## At5g03820, GDSL esterase/lipase At5g03820, Arabidopsis thaliana

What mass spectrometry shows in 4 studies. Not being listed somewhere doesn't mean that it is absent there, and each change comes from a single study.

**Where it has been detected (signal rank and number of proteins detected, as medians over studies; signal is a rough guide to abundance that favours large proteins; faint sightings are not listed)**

- seed — no. 1300 of 7800 (1 study)
- dry seed — no. 1500 of 2800 (1 study)
- seedling — no. 3600 of 6800 (1 study)

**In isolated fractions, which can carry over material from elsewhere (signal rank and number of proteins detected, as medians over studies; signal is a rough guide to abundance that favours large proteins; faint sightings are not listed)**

- seed, polysomes — no. 1500 of 6400 (1 study)
- seed, monosomes — no. 1500 of 5900 (1 study)

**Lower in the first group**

- imbibed (48 h) vs after-ripened seeds, monosomal fraction — seeds of Arabidopsis thaliana accession Cvi-0 — 2.3× (n=3)